**TGGT1_227948 – peptidase M16 inactive domain-containing protein, Toxoplasma gondii**

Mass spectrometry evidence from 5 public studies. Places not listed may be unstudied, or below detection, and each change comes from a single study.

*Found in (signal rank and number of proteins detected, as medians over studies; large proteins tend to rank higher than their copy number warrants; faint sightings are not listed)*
tachyzoites	no. 240 of 4400 (3 studies, 120 to 260)
cultured cells	no. 260 of 2600 (1 study)

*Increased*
Toxoplasma gondii infection vs uninfected — cultured human cells — quantified only in infected (n=6)